Title: Proteome of epidermal cells from human skin explants 4 h after intradermal PBS injection (1 to 226 of 2265)

Human skin explants from healthy donors were maintained ex vivo and given an intradermal injection of phosphate-buffered saline as a control for vaccination. Four hours later, the epidermis was separated from the dermis, and its cells were lysed for label-free proteomic analysis. The epidermis is a stratified epithelium made mostly of keratinocytes, which differentiate into a cornified outer barrier as they move up through the layers.

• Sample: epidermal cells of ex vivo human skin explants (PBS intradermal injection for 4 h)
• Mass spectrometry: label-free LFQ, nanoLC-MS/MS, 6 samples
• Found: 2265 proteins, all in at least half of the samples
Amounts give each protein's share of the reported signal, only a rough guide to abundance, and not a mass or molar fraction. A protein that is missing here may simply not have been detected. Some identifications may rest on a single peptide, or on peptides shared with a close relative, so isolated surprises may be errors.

Keratin, type II cytoskeletal 1 (KRT1): 69000 ppm; Keratin, type I cytoskeletal 10 (KRT10/KRT25): 59000 ppm; Prelamin-A/C (LMNA): 46000 ppm; Heat shock protein beta-1 (HSPB1): 33000 ppm; Calmodulin-like protein 5 (CALML5): 32000 ppm; Actin, cytoplasmic 1 (ACTB/POTEE/POTEF/…): 22000 ppm; Keratin, type I cytoskeletal 14 (KRT14/KRT20): 18000 ppm; Neuroblast differentiation-associated protein AHNAK (AHNAK): 16000 ppm; Plectin (PLEC): 14000 ppm; Histone H2A type 1-C (H2AC6/H2AC25/H2AC4/…): 14000 ppm; Galectin-7 (LGALS7): 12000 ppm; Desmoglein-1 (DSG1): 12000 ppm; Filaggrin (FLG): 11000 ppm; ATP synthase F(1) complex subunit beta, mitochondrial (ATP5F1B): 11000 ppm; Keratin, type II cytoskeletal 5 (KRT5): 9900 ppm; Periplakin (PPL): 9700 ppm; Annexin A2 (ANXA2/ANXA2P2): 9400 ppm; 14-3-3 protein sigma (SFN): 9000 ppm; Epiplakin (EPPK1): 8800 ppm; Desmoplakin (DSP): 8700 ppm; Keratin, type II cytoskeletal 2 epidermal (KRT2/KRT76): 7600 ppm; Hemoglobin subunit beta (HBB): 7200 ppm; Vimentin (VIM/INA/NEFL/…): 7000 ppm; Spectrin alpha chain, non-erythrocytic 1 (SPTAN1): 7000 ppm.
Desmocollin-3 (DSC3/DSC2): 6900 ppm; Heat shock protein HSP 90-beta (HSP90AB1/HSP90AB3P): 6700 ppm; Heat shock 70 kDa protein 1B (HSPA1B/HSPA1A): 6600 ppm; Tropomyosin alpha-4 chain (TPM4): 6400 ppm; Junction plakoglobin (JUP): 6200 ppm; Histone H4 (H4C1): 5600 ppm; Myosin-9 (MYH9): 5200 ppm; Glyceraldehyde-3-phosphate dehydrogenase (GAPDH): 5200 ppm; Protein S100-A14 (S100A14): 4900 ppm; Peroxiredoxin-1 (PRDX1): 4800 ppm; Pyruvate kinase PKM (PKM): 4700 ppm; Dermokine (DMKN): 4600 ppm; Heat shock cognate 71 kDa protein (HSPA8): 4400 ppm; Protein AHNAK2 (AHNAK2): 4200 ppm; ATP synthase F(1) complex subunit alpha, mitochondrial (ATP5F1A): 3900 ppm; Peptidyl-prolyl cis-trans isomerase A (PPIA/PPIAL4F/PPIAL4C/…): 3900 ppm; Alpha-actinin-4 (ACTN4): 3700 ppm; Carbonyl reductase [NADPH] 1 (CBR1): 3700 ppm; Galectin-3 (LGALS3): 3500 ppm; Heat shock protein HSP 90-alpha (HSP90AA1/HSP90AA2P/HSP90AA5P/…): 3400 ppm; Putative elongation factor 1-alpha-like 3 (EEF1A1P5/EEF1A1/EEF1A2): 3300 ppm; Tripartite motif-containing protein 29 (TRIM29): 3300 ppm; Transgelin-2 (TAGLN2/TAGLN3): 3300 ppm; Small ribosomal subunit protein uS2 (RPSA): 3200 ppm.
Cytochrome b5 (CYB5A): 3000 ppm; Cytoskeleton-associated protein 4 (CKAP4): 2800 ppm; Caspase-14 (CASP14): 2800 ppm; Hemoglobin subunit alpha (HBA1): 2700 ppm; Endoplasmin (HSP90B1/HSP90B2P): 2700 ppm; Envoplakin (EVPL/EVPLL): 2700 ppm; Elongation factor 2 (EEF2): 2700 ppm; Serine/arginine-rich splicing factor 2 (SRSF2/SRSF8): 2600 ppm; Beta-2-glycoprotein 1 (APOH): 2600 ppm; Plakophilin-1 (PKP1): 2600 ppm; Calmodulin-like protein 3 (CALML3): 2500 ppm; Ribonuclease inhibitor (RNH1): 2500 ppm; Tubulin alpha-1B chain (TUBA1B/TUBA4B): 2500 ppm; P62158: 2400 ppm; Reticulon-4 (RTN4): 2400 ppm; Fatty acid-binding protein 5 (FABP5/FABP5P3): 2300 ppm; Spectrin beta chain, non-erythrocytic 2 (SPTBN2): 2300 ppm; Transitional endoplasmic reticulum ATPase (VCP): 2300 ppm; Myosin regulatory light chain 12A (MYL12A/MYL12B): 2300 ppm; Aspartate aminotransferase, mitochondrial (GOT2): 2300 ppm; Claudin-1 (CLDN1): 2200 ppm; Nucleolin (NCL): 2100 ppm; Ras GTPase-activating-like protein IQGAP1 (IQGAP1): 2100 ppm; Cadherin-1 (CDH1): 2100 ppm.
Endoplasmic reticulum chaperone BiP (HSPA5): 2000 ppm; Perilipin-3 (PLIN3): 2000 ppm; Serine/arginine-rich splicing factor 1 (SRSF1): 1900 ppm; Filamin-A (FLNA): 1900 ppm; Protein S100-A9 (S100A9): 1900 ppm; LIM domain and actin-binding protein 1 (LIMA1): 1800 ppm; Protein disulfide-isomerase (P4HB): 1800 ppm; Catenin beta-1 (CTNNB1): 1800 ppm; Spectrin beta chain, non-erythrocytic 1 (SPTBN1): 1800 ppm; Tubulin beta-4B chain (TUBB4B): 1700 ppm; Histone H2B type 2-E (H2BC21/H2BC3/H2BC17/…): 1700 ppm; Alpha-enolase (ENO1/ENO3): 1700 ppm; Serine/arginine-rich splicing factor 5 (SRSF5/SRSF4): 1700 ppm; Albumin (ALB): 1600 ppm; Eukaryotic initiation factor 4A-I (EIF4A1): 1600 ppm; Macrophage-capping protein (CAPG): 1600 ppm; Membrane-associated progesterone receptor component 2 (PGRMC2): 1600 ppm; HLA class I histocompatibility antigen, B alpha chain (HLA-B): 1600 ppm; Prothrombin (F2): 1600 ppm; Keratin, type II cytoskeletal 6C (KRT6C): 1600 ppm; THO complex subunit 4 (ALYREF): 1600 ppm; Glucosidase 2 subunit beta (PRKCSH): 1500 ppm; Alpha-2-antiplasmin (SERPINF2): 1500 ppm; Alpha-2-macroglobulin-like protein 1 (A2ML1): 1500 ppm.
Zinc finger protein 185 (ZNF185): 1500 ppm; Fibulin-1 (FBLN1): 1500 ppm; Filamin-B (FLNB): 1500 ppm; Transforming acidic coiled-coil-containing protein 2 (TACC2): 1500 ppm; Creatine kinase U-type, mitochondrial (CKMT1A/CKMT2): 1500 ppm; Protein SET (SET/SETSIP): 1500 ppm; Annexin A5 (ANXA5): 1500 ppm; Vinculin (VCL): 1500 ppm; Clathrin heavy chain 1 (CLTC/CLTCL1): 1400 ppm; Tumor-associated calcium signal transducer 2 (TACSTD2): 1400 ppm; Tropomyosin alpha-3 chain (TPM3): 1400 ppm; Peroxiredoxin-6 (PRDX6): 1400 ppm; Hexokinase-1 (HK1/HKDC1): 1400 ppm; Nucleobindin-1 (NUCB1): 1400 ppm; Serine/arginine-rich splicing factor 7 (SRSF7): 1300 ppm; Elongation factor 1-delta (EEF1D): 1300 ppm; 14-3-3 protein epsilon (YWHAE): 1300 ppm; HLA class I histocompatibility antigen, A alpha chain (HLA-A): 1300 ppm; Ubiquitin-like modifier-activating enzyme 1 (UBA1): 1300 ppm; Aldehyde dehydrogenase, mitochondrial (ALDH2): 1300 ppm; Voltage-gated monoatomic cation channel TMEM109 (TMEM109): 1300 ppm; Sodium/potassium-transporting ATPase subunit alpha-1 (ATP1A1/ATP1A3/ATP1A2): 1300 ppm; Nucleoprotein TPR (TPR): 1300 ppm; Neutral alpha-glucosidase AB (GANAB): 1200 ppm.
Synaptic vesicle membrane protein VAT-1 homolog (VAT1): 1200 ppm; Small ribosomal subunit protein uS3 (RPS3): 1200 ppm; Heterogeneous nuclear ribonucleoproteins A2/B1 (HNRNPA2B1): 1200 ppm; Annexin A4 (ANXA4): 1200 ppm; Inter-alpha-trypsin inhibitor heavy chain H2 (ITIH2): 1200 ppm; Desmocollin-1 (DSC1): 1200 ppm; Catenin delta-1 (CTNND1): 1200 ppm; D-3-phosphoglycerate dehydrogenase (PHGDH): 1100 ppm; 14-3-3 protein zeta/delta (YWHAZ): 1100 ppm; Heterogeneous nuclear ribonucleoprotein K (HNRNPK): 1100 ppm; Myosin light polypeptide 6 (MYL6/MYL6B): 1100 ppm; Far upstream element-binding protein 2 (KHSRP): 1100 ppm; Keratin, type I cytoskeletal 15 (KRT15/KRT12): 1100 ppm; Probable ATP-dependent RNA helicase DDX17 (DDX17): 1100 ppm; Ubiquilin-1 (UBQLN1): 1100 ppm; Cofilin-1 (CFL1/CFL2): 1100 ppm; Annexin A1 (ANXA1): 1000 ppm; Stress-70 protein, mitochondrial (HSPA9): 1000 ppm; Y-box-binding protein 1 (YBX1): 1000 ppm; UV excision repair protein RAD23 homolog B (RAD23B): 1000 ppm; Transmembrane glycoprotein NMB (GPNMB): 990 ppm; Large ribosomal subunit protein P2 (RPLP2): 990 ppm; DNA damage-binding protein 1 (DDB1): 970 ppm; Ezrin (EZR): 960 ppm.
Prothymosin alpha (PTMA): 950 ppm; Cytoplasmic dynein 1 heavy chain 1 (DYNC1H1): 940 ppm; Chloride intracellular channel protein 1 (CLIC1): 940 ppm; Peroxisomal multifunctional enzyme type 2 (HSD17B4): 930 ppm; Src substrate cortactin (CTTN): 930 ppm; E3 ubiquitin-protein ligase HUWE1 (HUWE1): 930 ppm; Kinectin (KTN1): 930 ppm; Proteasome activator complex subunit 1 (PSME1): 910 ppm; Dihydrolipoyllysine-residue succinyltransferase component of 2-oxoglutarate dehydrogenase complex, mitochondrial (DLST): 910 ppm; Ladinin-1 (LAD1): 910 ppm; X-ray repair cross-complementing protein 6 (XRCC6): 900 ppm; Catenin alpha-1 (CTNNA1): 890 ppm; Stress-induced-phosphoprotein 1 (STIP1): 880 ppm; Tubulin polymerization-promoting protein family member 3 (TPPP3): 880 ppm; Very long-chain specific acyl-CoA dehydrogenase, mitochondrial (ACADVL): 880 ppm; Serine/arginine repetitive matrix protein 2 (SRRM2): 880 ppm; Dynactin subunit 2 (DCTN2): 870 ppm; Histone H1.2 (H1-2): 870 ppm; Calpastatin (CAST): 860 ppm; Spliceosome RNA helicase DDX39B (DDX39B): 850 ppm; Nuclear mitotic apparatus protein 1 (NUMA1): 850 ppm; Ubiquilin-4 (UBQLN4): 840 ppm; Heterogeneous nuclear ribonucleoprotein M (HNRNPM): 840 ppm; Actin-related protein 2/3 complex subunit 4 (ARPC4): 830 ppm.
Prohibitin 1 (PHB1): 820 ppm; Cytochrome b-c1 complex subunit 1, mitochondrial (UQCRC1): 810 ppm; Small ribosomal subunit protein RACK1 (RACK1): 800 ppm; Actin-related protein 3 (ACTR3/ACTR3B/ACTR3C): 800 ppm; Serpin B5 (SERPINB5): 800 ppm; Eukaryotic translation initiation factor 5A-1 (EIF5A/EIF5AL1/EIF5A2): 800 ppm; Large ribosomal subunit protein eL30 (RPL30): 790 ppm; Plastin-3 (PLS3/PLS1): 790 ppm; Eukaryotic translation initiation factor 3 subunit B (EIF3B): 780 ppm; Lysosome-associated membrane glycoprotein 2 (LAMP2): 770 ppm; Keratin, type I cytoskeletal 16 (KRT16): 760 ppm; Kinesin light chain 3 (KLC3): 760 ppm; Plakophilin-3 (PKP3): 760 ppm; Myosin-14 (MYH14): 750 ppm; Rab GDP dissociation inhibitor beta (GDI2): 740 ppm; Lamin-B2 (LMNB2): 740 ppm; Nucleolar protein 3 (NOL3): 730 ppm; Charged multivesicular body protein 4a (CHMP4A): 720 ppm; Ubiquitin thioesterase OTUB1 (OTUB1): 720 ppm; Thyroid hormone receptor-associated protein 3 (THRAP3): 720 ppm; Filaggrin-2 (FLG2): 720 ppm; Cytochrome b-c1 complex subunit 2, mitochondrial (UQCRC2): 720 ppm; Y-box-binding protein 3 (YBX3/YBX2): 710 ppm; Membrane-associated progesterone receptor component 1 (PGRMC1): 710 ppm.
Apolipoprotein E (APOE): 700 ppm; 26S proteasome non-ATPase regulatory subunit 1 (PSMD1): 700 ppm; Heterogeneous nuclear ribonucleoprotein U (HNRNPU): 700 ppm; Proliferation-associated protein 2G4 (PA2G4): 700 ppm; Tripeptidyl-peptidase 1 (TPP1): 700 ppm; ATP-dependent RNA helicase A (DHX9): 690 ppm; Protein S100-A8 (S100A8): 690 ppm; Ubiquitin-ribosomal protein eS31 fusion protein (RPS27A/UBA52/UBB/…): 690 ppm; Proteasome subunit alpha type-1 (PSMA1): 690 ppm; Triosephosphate isomerase (TPI1): 680 ppm; Trifunctional enzyme subunit beta, mitochondrial (HADHB): 680 ppm; Adenine phosphoribosyltransferase (APRT): 680 ppm; Fructose-bisphosphate aldolase A (ALDOA): 670 ppm; Calpain-1 catalytic subunit (CAPN1): 670 ppm; Malate dehydrogenase, mitochondrial (MDH2): 670 ppm; X-ray repair cross-complementing protein 5 (XRCC5): 670 ppm; Protein disulfide-isomerase A3 (PDIA3): 660 ppm; Staphylococcal nuclease domain-containing protein 1 (SND1): 650 ppm; Aconitate hydratase, mitochondrial (ACO2): 650 ppm; Interleukin enhancer-binding factor 3 (ILF3): 650 ppm; Elongation factor 1-gamma (EEF1G): 650 ppm; Splicing factor 3B subunit 2 (SF3B2): 640 ppm; T-complex protein 1 subunit beta (CCT2): 640 ppm; Lamina-associated polypeptide 2, isoforms beta/gamma (TMPO): 640 ppm.
Annexin A8-like protein 1 (ANXA8L1/ANXA8): 620 ppm; NSFL1 cofactor p47 (NSFL1C): 620 ppm; Protein disulfide-isomerase A6 (PDIA6): 620 ppm; Lamin-B1 (LMNB1): 610 ppm; Eukaryotic translation initiation factor 3 subunit C (EIF3C/EIF3CL): 610 ppm; 26S proteasome non-ATPase regulatory subunit 2 (PSMD2): 610 ppm; Emerin (EMD): 600 ppm; Poly(rC)-binding protein 1 (PCBP1/PCBP3): 600 ppm; F-actin-capping protein subunit alpha-2 (CAPZA2): 600 ppm; V-type proton ATPase catalytic subunit A (ATP6V1A): 590 ppm.

Keratins 1 and 10 lead, with keratins 14 and 5 also present, alongside desmosomal proteins (desmoglein-1, desmoplakin, desmocollin-3, plakoglobin) and late differentiation markers such as filaggrin, calmodulin-like protein 5 and dermokine, matching a stratifying keratinocyte layer. Hemoglobin and vimentin are present at lower levels, suggesting minor carryover of dermal material.